## Effect of trametinib pretreatment on BDNF-stimulated phosphorylation in TrkB-expressing human SH-SY5Y cells

TrkB-expressing human SH-SY5Y neuroblastoma cells were pretreated with 0.5 µM trametinib and then stimulated with BDNF for 45 minutes. They were compared with cells given BDNF alone. Trametinib is an allosteric inhibitor of MEK1/2, so it blocks activation of ERK1/2 downstream of the receptor.

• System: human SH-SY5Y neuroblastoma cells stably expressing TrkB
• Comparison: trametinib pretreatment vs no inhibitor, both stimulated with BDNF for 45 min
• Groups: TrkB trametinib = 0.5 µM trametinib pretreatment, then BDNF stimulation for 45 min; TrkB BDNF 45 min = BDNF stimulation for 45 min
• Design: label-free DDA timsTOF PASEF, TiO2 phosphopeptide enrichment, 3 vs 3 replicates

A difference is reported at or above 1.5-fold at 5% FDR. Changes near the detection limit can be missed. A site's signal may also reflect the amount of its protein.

Of 2053 phosphorylation sites compared, 1 was higher and 18 lower in “TrkB trametinib” than in “TrkB BDNF 45 min”.

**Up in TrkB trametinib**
Ribosomal protein S6 kinase alpha-3 (RPS6KA3 S369) [P51812]: 2.8-fold, 3/3 agree.

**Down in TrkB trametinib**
Nucleoprotein TPR (TPR S2155) [P12270]: 16-fold, 3/3 agree; GRB2-associated-binding protein 2 (GAB2 S543) [Q9UQC2]: 10-fold, 3/3 agree; Nuclear cap-binding protein subunit 1 (NCBP1 T21) [Q09161]: 9.9-fold, 3/3 agree; Nuclear cap-binding protein subunit 1 (NCBP1 S22) [Q09161]: 8.2-fold, 3/3 agree; Trans-acting T-cell-specific transcription factor GATA-3 (GATA3 S115) [P23771]: 4-fold, 3/3 agree; Stathmin (STMN1 S25) [P16949]: 3.8-fold, 3/3 agree; Eukaryotic translation initiation factor 4 gamma 1 (EIF4G1 S1231) [Q04637]: 3.6-fold, 3/3 agree; EH domain-binding protein 1 (EHBP1 S1058) [Q8NDI1]: 3-fold, 2/2 agree; Ribonuclease P protein subunit p30 (RPP30 S251) [P78346]: 2.9-fold, 2/2 agree.
Zinc finger CCHC domain-containing protein 24 (ZCCHC24 S65) [Q8N2G6]: 2.7-fold, 2/2 agree; Small glutamine-rich tetratricopeptide repeat-containing protein alpha (SGTA S305) [O43765]: 2.6-fold, 3/3 agree; Proliferation marker protein Ki-67 (MKI67 S1131) [P46013]: 2.3-fold, 3/3 agree; Stathmin (STMN1 S16) [P16949]: 2.1-fold, 3/3 agree; Atlastin-1 (ATL1 S10) [Q8WXF7]: 2-fold, 3/3 agree; Transforming acidic coiled-coil-containing protein 2 (TACC2 S2072) [O95359]: 2-fold, 3/3 agree; Zyxin (ZYX S344) [Q15942]: 1.9-fold, 3/3 agree; Calcium/calmodulin-dependent protein kinase type IV (CAMK4 S341) [Q16566]: 1.8-fold, 3/3 agree; Capping protein-inhibiting regulator of actin dynamics (CRACD S874) [Q6ZU35]: 1.8-fold, 3/3 agree.

Losses dominate, led by TPR S2155 (down about 15-fold), GAB2 S543 and two NCBP1 sites. STMN1 S25 and S16 on stathmin, and CAMK4 S341, also fall. RPS6KA3 (RSK2) S369 lies in an ERK-targeted region but rises, possibly because phosphoforms of the same peptide are redistributed.